Trypanosoma cruzi Tc00.1047053510357.80 Uncharacterized protein [Q4DBV6]

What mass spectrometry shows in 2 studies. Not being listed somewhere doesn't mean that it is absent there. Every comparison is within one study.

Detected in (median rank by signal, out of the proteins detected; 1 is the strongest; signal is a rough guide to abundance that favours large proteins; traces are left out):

  cultured cells  rank 1300 of 1900 (1 study)
  amastigotes  rank 2900 of 4700 (1 study)

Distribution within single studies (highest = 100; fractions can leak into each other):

  amastigotes 100, trypomastigotes 82, epimastigotes 11

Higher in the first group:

  amastigote vs epimastigote stage, in Trypanosoma cruzi CL Brener parasites: 9.2× (n=8)